# Rattus norvegicus Gamma-interferon-inducible lysosomal thiol reductase (Ifi30)

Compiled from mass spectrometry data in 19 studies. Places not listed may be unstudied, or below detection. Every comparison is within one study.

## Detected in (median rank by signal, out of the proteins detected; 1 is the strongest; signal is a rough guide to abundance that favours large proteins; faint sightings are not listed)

• NR8383 cells  rank 220 of 6000 (1 study)
• intestinal fluid  rank 140 of 480 (1 study)
• bone marrow mesenchymal stromal cells  rank 1000 of 7300 (1 study)
• submandibular gland  rank 900 of 4700 (1 study)
• spleen  rank 680 of 2600 (1 study)
• atrial cardiomyocytes  rank 1300 of 4400 (1 study)
• urine  rank 940 of 1900 (1 study)
• kidney  rank 1900 of 5400 (2 studies)
• cardiomyocytes  rank 2700 of 4000 (1 study)
• INS-1 cells  rank 3000 of 4600 (1 study)
• neurointermediate lobe of pituitary  rank 5200 of 7800 (1 study)

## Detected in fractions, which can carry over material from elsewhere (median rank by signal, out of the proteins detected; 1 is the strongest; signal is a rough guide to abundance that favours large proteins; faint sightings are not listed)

• NR8383 cells, culture medium  rank 94 of 450 (1 study)
• NR8383 macrophages, culture medium  rank 140 of 540 (1 study)
• cultured neuronal cells, culture medium  rank 850 of 2900 (1 study)

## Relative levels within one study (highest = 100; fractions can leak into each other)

• spleen 100, liver 27, lung 15, kidney 15
• microvascular fragment spheroids 100, angiotumoroids 49, tumor cell spheroids 42

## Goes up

• hippocampus of 8.5-month-old male rats | NHE6 knockout vs wild type | 1.8-fold (n=7)
• lung tissue of rats | 24 h after oleic acid vs before treatment | 1.8-fold (n=3)
• neonatal rat ventricular myocytes in culture | Tbx18 transduction vs GFP transduction | 1.4-fold (n=5)

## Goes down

• angiotumoroids of primary rat breast tumor cells co-cultured with adipose-derived microvascular fragments in low-attachment culture vs spheroids of rat adipose-derived microvascular fragments grown in low-attachment culture | angiotumoroid (tumor cells plus microvascular fragments) vs microvascular fragment spheroid | 2-fold (n=4)
• colonic epithelial cells isolated from male Wistar Munich rats | bile acid diet (1% w/w, 10 days) vs control diet | 1.4-fold (n=5)

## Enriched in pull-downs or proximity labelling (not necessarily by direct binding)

• streptavidin pull-downs of pacSph-labelled sphingolipid-protein complexes from Sgpl1-knockout rat Ins1E cells | UV crosslinking vs no UV, after pacSph labelling | 5.7-fold (n=4, technical repeats)